# MBD4 Methyl-CpG-binding domain protein 4, Homo sapiens

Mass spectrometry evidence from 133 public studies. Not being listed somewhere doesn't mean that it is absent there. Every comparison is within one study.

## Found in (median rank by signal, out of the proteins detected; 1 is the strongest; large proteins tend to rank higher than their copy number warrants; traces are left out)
skeletal muscle fibers; no. 1500 of 3200 (1 study)
NCI-H929 cells; no. 2600 of 8500 (1 study)
T-ALL cells; no. 2900 of 7500 (1 study)
BT-20 cells; no. 3100 of 8100 (1 study)
KYSE-270 cells; no. 3200 of 8300 (1 study)
HaCaT cells (Homo sapiens with Human alphaherpesvirus 1); no. 2900 of 6600 (1 study)
RC-K8 cells; no. 3200 of 7800 (1 study)
MM.1S cells; no. 3200 of 7100 (2 studies, 2600 to 3800)
HL-60 cells; no. 3100 of 5600 (2 studies, 2600 to 3500)
tonsil; no. 2900 of 5000 (1 study)
HEK293T cells; no. 3600 of 7600 (5 studies, 3400 to 6700)
embryoid bodies; no. 3600 of 7200 (1 study)
1321N1 cells; no. 4400 of 11000 (1 study)
SK-MEL-2 cells; no. 3900 of 8000 (1 study)
MIA PaCa-2 cells; no. 3800 of 7800 (2 studies, 3000 to 4600)
Kasumi-1 cells; no. 2900 of 4300 (2 studies, 2800 to 3000)
JJN-3 cells; no. 4100 of 8400 (1 study)
cervical squamous cell carcinoma cells; no. 3600 of 6300 (1 study)
OCI-Ly1 cells; no. 4000 of 7900 (1 study)
K562 cells; no. 3900 of 7500 (5 studies, 2700 to 5600)
bronchoalveolar lavage fluid; no. 3100 of 4600 (1 study)
A431 cells; no. 4100 of 8000 (2 studies, 3600 to 4600)
U937 cells; no. 3500 of 5800 (2 studies, 2900 to 4100)
HFFF-TERT fibroblasts; no. 3900 of 7000 (1 study)
HFFF-TERT fibroblasts (Homo sapiens with Vaccinia virus); no. 3900 of 7200 (1 study)
THP-1 cells; no. 3700 of 6200 (4 studies, 3300 to 4300)
COR-L24 cells; no. 4300 of 8500 (1 study)
Caco-2 cells (Homo sapiens with Severe acute respiratory syndrome coronavirus 2); no. 4000 of 7400 (1 study)
SEM cells; no. 4300 of 8100 (1 study)
LPS141 cells; no. 4300 of 8200 (1 study)
NALM-6 cells; no. 4300 of 8100 (1 study)
BLM cells; no. 4200 of 7700 (1 study)
NCI-H1975 cells; no. 4300 of 7900 (1 study)
Ramos cells; no. 3900 of 6600 (1 study)
MCF7 cells; no. 4300 of 8000 (7 studies, 3100 to 5500)
PLB-985 cells; no. 3700 of 5900 (1 study)
Jurkat cells; no. 4300 of 7600 (6 studies, 3500 to 5100)
D283 Med cells; no. 4800 of 9600 (1 study)
cancer cell lines; no. 4200 of 7300 (1 study)
Mono-Mac-6 cells; no. 3800 of 6000 (1 study)
Calu-3 cells; no. 4200 of 7400 (1 study)
CD4+ T cells; no. 4300 of 7700 (1 study)
Calu-3 cells (Homo sapiens with Severe acute respiratory syndrome coronavirus 2); no. 4200 of 7400 (1 study)
KBM-7 cells; no. 4400 of 7500 (1 study)
ML-2 cells; no. 3900 of 5800 (1 study)
K029A cells; no. 4100 of 6600 (1 study)
IMR-90 cells; no. 4800 of 8800 (1 study)
MD55A3 cells; no. 4500 of 7700 (1 study)
MDA-MB-468 cells; no. 5300 of 11000 (1 study)
PL-21 cells; no. 3900 of 5700 (1 study)
cultured cancer cells; no. 4700 of 8300 (1 study)
SK-MEL-147 cells; no. 4600 of 8000 (1 study)
PANC-1 cells; no. 4800 of 8400 (1 study)
A375 cells; no. 4600 of 7900 (2 studies, 4400 to 4800)
Caco-2 cells; no. 4400 of 7100 (2 studies, 4100 to 4700)
SKM-1 cells; no. 4100 of 6000 (1 study)
foreskin fibroblasts; no. 4500 of 7200 (1 study)
CD34+ hematopoietic stem/progenitor cells; no. 4400 of 7000 (1 study)
induced pluripotent stem cells; no. 4700 of 7700 (4 studies, 3900 to 6700)
NB4 cells; no. 4200 of 6000 (1 study)
embryonic stem cells; no. 5200 of 9300 (2 studies, 5000 to 5400)
HAP1 cells; no. 4600 of 7100 (1 study)
GP2d cells; no. 4400 of 6700 (1 study)
RKO cells; no. 4600 of 7000 (1 study)
MFM223 and MDA-MB-231 cells; no. 4500 of 6900 (1 study)
Flp-In T-REx 293 cells; no. 5000 of 8300 (1 study)
MEL202 R625G-DEG cells; no. 4900 of 7900 (1 study)
head and neck squamous cell carcinoma tumor; no. 5300 of 9200 (1 study)
HT-1080 cells; no. 5100 of 8500 (2 studies, 4900 to 5300)
HCT116 cells; no. 5500 of 9900 (2 studies, 5400 to 5700)
NCI-H2030 cells; no. 5000 of 7900 (1 study)
fibroblasts; no. 4900 of 7600 (1 study)
glioblastoma cells; no. 4800 of 7200 (1 study)
Huh7 cells; no. 4800 of 7400 (3 studies, 3200 to 5100)
HT-29 cells; no. 5200 of 8300 (2 studies, 4000 to 6400)
SUM159PT cells; no. 4900 of 7200 (1 study)
MDA-MB-231 cells; no. 5000 of 7700 (3 studies, 3700 to 6500)
NCI-H660 cells; no. 5600 of 9500 (1 study)
22Rv1 cells; no. 4900 of 7300 (1 study)
renal proximal tubular epithelial cells (Homo sapiens with BK polyomavirus); no. 5000 of 7500 (1 study)
LS180 cells; no. 6100 of 11000 (1 study)
urothelial cells (Homo sapiens with BK polyomavirus); no. 5100 of 7500 (1 study)
leukemic stem/progenitor cells; no. 5200 of 7800 (1 study)
mobilized peripheral blood CD34+ cells; no. 5400 of 8300 (1 study)
urothelial cells; no. 5200 of 7500 (1 study)
LM2 cells; no. 5100 of 7400 (1 study)
HaCaT cells; no. 5500 of 8400 (3 studies, 2600 to 6500)
renal proximal tubular epithelial cells; no. 5300 of 7500 (1 study)
SK-MEL-28 cells; no. 6300 of 11000 (1 study)
U2OS cells; no. 5800 of 9000 (2 studies, 5500 to 6200)
lymphoma cell lines; no. 5900 of 9100 (1 study)
prostate cancer cells; no. 6100 of 9600 (1 study)
HEK293 cells; no. 5900 of 8900 (5 studies, 3900 to 7200)
iPSC-derived cardiomyocytes; no. 6800 of 11000 (1 study)
SH-SY5Y cells; no. 6500 of 9400 (2 studies, 6400 to 6500)

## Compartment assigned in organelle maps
nucleus; NCI-H1568 cells, NCI-H1975 cells, NCI-H2009 cells, NCI-H727 cells, HEK293 cells
high-density nucleosol, including ribosome; HCC827 cells, MCF7 cells, NCI-H322 cells, U251 cells

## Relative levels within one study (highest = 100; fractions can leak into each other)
MCF7 cells 100, HCC70 cells 79, HCC1569 cells 75, LCC2 cells 72, down to SK-BR-3 cells 50
MCF7 cells 100, BT-20 cells 71, SUM149PT cells 68, HCC38 cells 67, down to HCC1419 cells 40
COG-LL-394h cells 100, MN-60 cells 72, MHH-CALL-3 cells 67, TALL-104 cells 64, down to CCRF-HSB-2 cells 33
KYSE-270 cells 100, COR-L24 cells 56, SU.86.86 cells 17, TT cells 12
MCF7 cells 100, A431 cells 81, SK-MEL-2 cells 66, Jurkat cells 65, down to NCI-H2030 cells 34
fractions of neural stem cells: nucleus 100, whole 30, cytosol 25

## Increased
CR-1-31-B (10 nM, 36 h) vs DMSO [human A375 melanoma cells]: 1.7x (n=4)
WEHI-092 (10 µM, 6 h) vs DMSO [human DLD-1 colorectal cancer cells]: 2.2x (n=5)
WEHI-092 (6 h) vs DMSO [human DLD-1 colorectal adenocarcinoma cells]: 2.2x (n=5)
auxin-induced UPF1 depletion (15 h) vs DMSO [human HCT116 cells with auxin-inducible degron-tagged UPF1]: 1.5x (n=5)
auxin-induced UPF1 depletion (18 h) vs DMSO [human HCT116 cells with auxin-inducible degron-tagged UPF1]: 1.8x (n=5)
auxin-induced UPF1 depletion (24 h) vs DMSO [human HCT116 cells with auxin-inducible degron-tagged UPF1]: 1.5x (n=4)
MG132 (from 2 h after infection) vs no MG132, in vaccinia virus infection at 12 h [human HFFF-TERT fibroblasts]: 1.5x (n=3)
narciclasine (24 h) vs DMSO [human HMC3 microglial cells]: 1.5x (n=3)
10 h (G2) vs 0 h after release from palbociclib arrest [human hTERT-RPE-1 cells synchronised with palbociclib]: 1.4x (n=2)
15 h (M/early G1) vs 0 h after release from palbociclib arrest [human hTERT-RPE-1 cells synchronised with palbociclib]: 1.4x (n=2)
8 uM Bortezomib (4 h) vs untreated, senescent cells [human IMR90 lung fibroblasts]: 1.6x (n=4)
passage 0 vs day 17 of differentiation [human induced pluripotent stem cells differentiated into keratinocytes in culture]: 1.7x (n=5)
day 7 of differentiation vs day 0 iPSCs [human Ff-I01 iPSCs differentiated into hepatocyte-like cells in 2D culture]: 1.9x (n=3)
day 9 of differentiation vs day 0 iPSCs [human Ff-I01 iPSCs differentiated into hepatocyte-like cells in 2D culture]: 1.8x (n=3)
day 11 of differentiation vs day 0 iPSCs [human Ff-I01 iPSCs differentiated into hepatocyte-like cells in 2D culture]: 1.4x (n=3)
large cell neuroendocrine carcinoma vs adenocarcinoma [early-stage non-small cell lung cancer tumours]: 1.7x (n=10)
3 nM carfilzomib (16 h) vs DMSO [human OPM2 multiple myeloma cells]: 1.6x (n=3)
5 uM brequinar (24 h) vs DMSO [human PaTu-8988T pancreatic cancer cells]: 1.8x (n=3)
CTCF degradation by IAA (48 h) vs untreated [human SEM B-cell acute lymphoblastic leukemia cells carrying an auxin-inducible degron on CTCF]: 1.4x (n=3)
10 µM TBBPA vs DMSO (8 days) [in vitro differentiated human SGBS adipocytes]: 1.9x (n=4)
10 µM TCBPA vs DMSO (8 days) [in vitro differentiated human SGBS adipocytes]: 2.6x (n=4)
DON vs untreated [human U1 promonocytic cells latently infected with HIV-1]: 1.5x (n=3)

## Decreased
6 Gy irradiation (48 h) vs untreated, in PBRM1 knockout cells [human 1BR3-hTERT immortalized fibroblasts]: 1.8x (n=2)
riboflavin-deficient vs 1 µM riboflavin medium, 144 h [human A375 melanoma cells]: 1.6x (n=5)
EBV infection (2 days) vs uninfected [primary B cells isolated from human peripheral blood and cultured]: 1.7x (n=3)
EBV infection (4 days) vs uninfected [primary B cells isolated from human peripheral blood and cultured]: 2.3x (n=3)
EBV infection (7 days) vs uninfected [primary B cells isolated from human peripheral blood and cultured]: 2.3x (n=3)
EBV infection (14 days) vs uninfected [primary B cells isolated from human peripheral blood and cultured]: 2.6x (n=3)
EBV infection (28 days) vs uninfected [primary B cells isolated from human peripheral blood and cultured]: 2.4x (n=3)
24 h after BCR stimulation vs before stimulation [primary chronic lymphocytic leukemia B cells from peripheral blood of patients, cultured ex vivo]: 1.7x (n=6)
48 h after BCR stimulation vs before stimulation [primary chronic lymphocytic leukemia B cells from peripheral blood of patients, cultured ex vivo]: 2.3x (n=6)
cortical organoids (IDMA medium) vs undifferentiated iPSCs [10-week cortical organoids differentiated from human induced pluripotent stem cells vs human induced pluripotent stem cells (UCLiOO017-A-1 line)]: quantified only in iPSC (n=3)
DMAC1 knockout vs wild type [human HEK293T cells]: quantified only in wild type (n=3)
NDUFB10 knockout vs wild type [human HEK293T cells]: quantified only in wild type (n=3)
venetoclax-azacitidine resistant subline vs parental [human HL-60 acute myeloid leukemia cells]: 2x (n=4)
PHD2 and GSTP1 double knockout vs control [human HT29 colorectal cancer cells]: 1.7x (n=3)
replicative senescent vs proliferative [NP-40-insoluble fraction of human IMR90 lung fibroblasts]: 1.6x (n=4)
Inflachromene (5 days) vs untreated [proliferative early-passage human IMR90 lung fibroblasts]: 1.6x (n=3)
DMAG-17 (3 days) vs untreated [proliferative early-passage human IMR90 lung fibroblasts]: 1.7x (n=3)
iPSC-derived endothelial cells (day 21) vs undifferentiated iPSCs [human iPSC-derived endothelial cells vs human induced pluripotent stem cells]: quantified only in iPSC (n=3)
day 17 of differentiation vs day 0 [human induced pluripotent stem cells differentiated into keratinocytes in culture]: 2.7x (n=5)
day 7 of neuronal differentiation vs undifferentiated iPSCs [human KOLF2.1J iPSCs differentiated into neurons in culture]: 7.5x (n=5)
day 10 of neuronal differentiation vs undifferentiated iPSCs [human KOLF2.1J iPSCs differentiated into neurons in culture]: 5.8x (n=5)
day 14 of neuronal differentiation vs undifferentiated iPSCs [human KOLF2.1J iPSCs differentiated into neurons in culture]: 2.8x (n=5)
day 21 of neuronal differentiation vs undifferentiated iPSCs [human KOLF2.1J iPSCs differentiated into neurons in culture]: 3.7x (n=5)
ATP6V1E1 knockdown vs non-targeting control [lysosomes isolated by Lyso-IP from human K562 CRISPRi cells (total lysosomal extract)]: 1.8x (n=3)
LNCaP prostate cancer cells vs benign RWPE-1 cells, both in MEM [human LNCaP prostate cancer cells vs human RWPE-1 benign prostate epithelial cells]: 1.6x (n=3)
STARD7 shRNA knockdown vs control shRNA [human MCF7 breast cancer cells]: 4.1x (n=3)
tamoxifen-resistant (TAMR) vs parental, both serum-starved and unstimulated [human MCF7 breast cancer cells]: 2.1x (n=3)
palbociclib (7 days) vs DMSO, in serum-containing medium [human MDA-MB-231 breast cancer cells]: 1.7x (n=2)
palbociclib (7 days) vs DMSO, serum-free medium for the last 24 h [human MDA-MB-231 breast cancer cells]: 1.9x (n=3)
RMC-7977 (24 h) vs DMSO [human PANC-1 pancreatic cancer cells]: 1.5x (n=3)
RMC-7977 (168 h) vs DMSO [human PANC-1 pancreatic cancer cells]: 1.5x (n=3)
5 uM brequinar (7 days) vs DMSO [human PaTu-8902 pancreatic cancer cells]: 1.6x (n=3)
diclofenac (6 h) vs untreated [primary human hepatocytes in culture]: 2.3x (n=3)
ZNF217 knockout vs wild type [human RC-K8 lymphoma cell clones]: 1.5x (n=4)
differentiation for 10 days vs undifferentiated, wild type [human SH-SY5Y neuroblastoma cells]: 1.8x (n=3)
hypoxia vs normoxia, both at pH 6.4 [human SW1222 colorectal cancer cells]: 2.1x (n=3)
acidic pH 6.4 vs pH 7.4, both in hypoxia [human SW1222 colorectal cancer cells]: 2x (n=3)
2% DMSO vs N2B27 medium without DMSO [human naive pluripotent stem cells differentiated in 2D culture toward trophectoderm]: 1.5x

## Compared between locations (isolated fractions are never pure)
nucleus vs cytosol, resting cells [Homo sapiens CD4+ T cells]: 5.2x higher (n=3)
foreskin fibroblasts vs H9 embryonic stem cells [Homo sapiens]: 1.5x higher (n=3)
nucleus vs whole cell input [human neural stem cells]: 3.1x higher (n=4)
nucleus vs cytosol [human neural stem cells]: 3.8x higher (n=4)
RKO cells vs iPSCs [Homo sapiens]: 1.6x lower (n=3)

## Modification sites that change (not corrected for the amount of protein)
S318 phosphorylation (O95243): 10% serum (10 min) vs untreated [human DLD-1 cells]: 7x higher (n=4)
S318 phosphorylation (O95243): 10% serum (10 min) vs untreated [human ML-1 cells]: 10x higher (n=4)
S321 phosphorylation (O95243): cisplatin for 24 h vs untreated, V5-CT45 cells [human OVCAR5 ovarian cancer cells]: quantified only in CT45 cisplatin 24h (n=4)
S387 phosphorylation (O95243): MRTX1257 (24 h) vs DMSO [human NCI-H358 lung cancer cells]: 1.3x lower (n=4)
S387 phosphorylation (O95243): vvDD-IL2 vaccinia virus infection vs mock [human PANC-1 pancreatic carcinoma cells]: 1.9x lower (n=4)
S387 phosphorylation (O95243): copanlisib plus subasumstat (24 h) vs vehicle control (24 h) [human pancreatic ductal adenocarcinoma cells]: 1.5x lower (n=3)
S387 phosphorylation (O95243): DYRK1B-SFB overexpression (doxycycline, 36 h) vs DYRK1B control line [human RPE1 epithelial cells]: 1.9x lower (n=2)
S387 phosphorylation (O95243): DYRK1A(WT)-SFB overexpression vs parental [human RPE-1 retinal pigment epithelial cells]: 2.8x lower (n=4)
S387 phosphorylation (O95243): kinase-dead DYRK1A(K188R)-SFB vs wild-type DYRK1A-SFB overexpression [human RPE-1 retinal pigment epithelial cells]: 2.2x higher (n=4)
S428 phosphorylation (O95243): MRTX1257 (72 h) vs DMSO [human NCI-H358 lung cancer cells]: 1.4x higher (n=4)
S428 phosphorylation (O95243): copanlisib (24 h) vs vehicle control (24 h) [human pancreatic ductal adenocarcinoma cells]: 2x lower (n=3)
T389 phosphorylation (O95243): DYRK1B-SFB overexpression (doxycycline, 36 h) vs DYRK1B control line [human RPE1 epithelial cells]: 1.5x lower (n=2)